**Plod1, Procollagen-lysine,2-oxoglutarate 5-dioxygenase 1 in Rattus norvegicus**

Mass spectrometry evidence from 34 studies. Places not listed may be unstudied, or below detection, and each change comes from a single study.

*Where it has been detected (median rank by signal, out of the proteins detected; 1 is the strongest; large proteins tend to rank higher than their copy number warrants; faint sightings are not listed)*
* cardiomyocyte-neuron co-culture  no. 280 of 2500 (1 study)
* bone marrow mesenchymal stromal cells  no. 730 of 7300 (1 study)
* RCS cells  no. 530 of 3400 (1 study)
* cardiac fibroblasts  no. 710 of 2800 (1 study)
* astrocytes  no. 850 of 3700 (1 study)
* R28 cells  no. 940 of 4200 (1 study)
* neurointermediate lobe of pituitary  no. 1300 of 7400 (2 studies, 1200 to 1400)
* C6 cells  no. 560 of 1300 (1 study)
* cardiomyocytes  no. 1300 of 4000 (3 studies, 1200 to 2700)
* Sertoli cells  no. 1400 of 4400 (1 study)
* atrial cardiomyocytes  no. 1600 of 4400 (1 study)
* heart ventricle  no. 1300 of 2100 (1 study)
* ovary  no. 1400 of 2400 (1 study)
* primitive heart tube  no. 2800 of 7100 (1 study)
* heart primordium  no. 3100 of 7200 (1 study)
* cultured neuronal cells  no. 2900 of 6300 (1 study)
* PC12 cells  no. 2300 of 3600 (1 study)
* heart  no. 3300 of 6500 (2 studies, 3200 to 3300)
* spinal cord  no. 3400 of 6900 (2 studies, 2600 to 4300)
* NR8383 cells  no. 3300 of 6000 (1 study)
* spermatocytes  no. 2800 of 4300 (1 study)
* spermatids  no. 2900 of 4200 (1 study)
* right ventricle  no. 3400 of 5300 (1 study)
* left ventricle  no. 3400 of 5400 (1 study)
* glomerulus  no. 3800 of 6200 (1 study)
* right atrium  no. 3700 of 5700 (1 study)
* left atrium  no. 3800 of 5600 (1 study)
* INS-1E cells  no. 5600 of 10000 (1 study)

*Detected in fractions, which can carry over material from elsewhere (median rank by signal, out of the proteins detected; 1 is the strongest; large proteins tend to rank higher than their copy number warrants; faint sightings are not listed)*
* C6 cells, culture medium  no. 98 of 630 (1 study)
* cardiomyocytes, membranes and myofilaments  no. 210 of 1500 (1 study)
* NR8383 macrophages, culture medium  no. 160 of 540 (1 study)
* cultured neuronal cells, culture medium  no. 370 of 2900 (1 study)
* INS-1E cells, nucleus  no. 2600 of 9300 (1 study)

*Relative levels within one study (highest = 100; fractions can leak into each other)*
* tumor cell spheroids 100, microvascular fragment spheroids 88, angiotumoroids 45
* fractions of INS-1E cells: nucleus 100, membranes 36, whole 23

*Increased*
* NHE6 knockout vs wild type — hippocampus of young (1.5-month-old) male rats — 1.3× (n=7)
* Tbx18 transduction vs GFP transduction — neonatal rat ventricular myocytes in culture — 1.5× (n=5)

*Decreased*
* angiotumoroid (tumor cells plus microvascular fragments) vs tumor cell spheroid — angiotumoroids of primary rat breast tumor cells co-cultured with adipose-derived microvascular fragments in low-attachment culture vs spheroids of primary rat breast tumor cells grown in low-attachment culture — 2.1× (n=4)
* angiotumoroid (tumor cells plus microvascular fragments) vs microvascular fragment spheroid — angiotumoroids of primary rat breast tumor cells co-cultured with adipose-derived microvascular fragments in low-attachment culture vs spheroids of rat adipose-derived microvascular fragments grown in low-attachment culture — 1.6× (n=4)
* thapsigargin 200 nM (16 h) vs untreated — rat INS-1E insulinoma cells — 1.4× (n=2)
* thapsigargin 200 nM (24 h) vs untreated — rat INS-1E insulinoma cells — 1.4× (n=2)

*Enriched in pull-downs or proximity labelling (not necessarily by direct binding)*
* AKAP2 immunoprecipitation vs control IgG — anti-AKAP2 immunoprecipitations from primary rat cardiac fibroblasts — quantified only in AKAP2 IP (n=3)

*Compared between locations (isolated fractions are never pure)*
* C6 glioma cells vs astrocytes — Rattus norvegicus — quantified only in Astrocytes alone (n=11)
* cardiac fibroblasts vs cardiomyocytes — Rattus norvegicus — 2.7× higher (n=3)
* defect callus with scaffold vs contralateral bone, diabetic rats, 21 days — femoral bone tissue of rats — 1.4× higher (n=4)
* nucleus vs total lysate — Rattus norvegicus INS-1E cells — 4.1× higher (n=3)